**Candida albicans MZM1, Mitochondrial zinc maintenance protein 1, mitochondrial**

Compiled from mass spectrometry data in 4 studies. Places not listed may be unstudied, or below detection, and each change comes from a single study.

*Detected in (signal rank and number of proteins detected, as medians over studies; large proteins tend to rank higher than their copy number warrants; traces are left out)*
cultured cells  rank 1100 of 3600 (3 studies, 1000 to 1100)
bone marrow-derived macrophages (Mus musculus with Candida albicans)  rank 4500 of 9300 (1 study)

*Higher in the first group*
Candida albicans SC5314 cells | YNB-NAG vs YNB minimal medium | 2.5-fold (n=4)